# Sus scrofa ECI2 – Enoyl-CoA delta isomerase 2 [F1RWZ4]

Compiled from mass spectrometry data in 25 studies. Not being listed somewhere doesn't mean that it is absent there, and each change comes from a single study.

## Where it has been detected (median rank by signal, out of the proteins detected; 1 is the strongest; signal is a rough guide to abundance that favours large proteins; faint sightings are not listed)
* left ventricle  rank 360 of 5000 (1 study)
* right ventricle  rank 390 of 5000 (1 study)
* anterior pituitary cells  rank 490 of 6400 (1 study)
* kidney  rank 400 of 3300 (1 study)
* left atrium  rank 550 of 5200 (1 study)
* liver  rank 520 of 3700 (2 studies, 350 to 700)
* heart  rank 360 of 1400 (1 study)
* right atrium  rank 710 of 5200 (1 study)
* heart left ventricle  rank 550 of 2400 (2 studies, 520 to 590)
* heart  rank 660 of 2400 (1 study)
* bladder urothelium  rank 330 of 490 (1 study)
* pancreatic ductal organoids  rank 1500 of 8300 (1 study)
* skeletal muscle  rank 950 of 3000 (1 study)
* vocal fold  rank 710 of 1600 (1 study)
* granulosa cells  rank 1100 of 3700 (2 studies, 470 to 1700)
* longissimus dorsi muscle  rank 1300 of 5100 (1 study)
* IPEC-J2 cells (Sus scrofa with Salmonella enterica)  rank 870 of 2100 (1 study)
* glomerulus  rank 730 of 1400 (1 study)
* duodenum  rank 1200 of 3500 (1 study)
* IPEC-J2 cells  rank 960 of 2000 (1 study)
* proximal colon  rank 1300 of 3500 (1 study)
* cecum  rank 1600 of 3500 (1 study)
* breast  rank 1200 of 2200 (1 study)
* endometrium  rank 1900 of 5100 (1 study)
* ileum  rank 1600 of 3300 (1 study)
* pancreas  rank 2400 of 6500 (2 studies, 2300 to 2500)
* lung  rank 2500 of 6100 (1 study)
* lung  rank 2500 of 4600 (1 study)
* distal colon  rank 2200 of 3200 (1 study)

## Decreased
* 6 months vs 0 months old, large-body Lijiang pigs — longissimus dorsi muscle of large-body Lijiang pigs — 1.7× (n=3)
* 6 months vs 0 months old, small-body Lijiang pigs — longissimus dorsi muscle of small-body Lijiang pigs — 5× (n=3)
* Duchenne muscular dystrophy model (DMD exon 52 deletion) vs wild type — skeletal muscle (tibialis cranialis) of 3.5-month-old pigs — 1.7× (n=3)